YIPF5, Uncharacterized protein, Gallus gallus

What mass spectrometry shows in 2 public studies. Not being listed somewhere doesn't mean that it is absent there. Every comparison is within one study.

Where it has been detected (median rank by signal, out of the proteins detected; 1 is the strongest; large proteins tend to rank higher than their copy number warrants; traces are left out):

- midbrain — no. 3200 of 5800 (1 study)
- chondrogenic micromass culture — no. 4000 of 5900 (1 study)

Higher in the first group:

- day 6 vs day 1 of chondrogenic culture, in chondrogenic micromass cultures from chicken embryonic limb bud chondroprogenitor cells: 2x (n=3)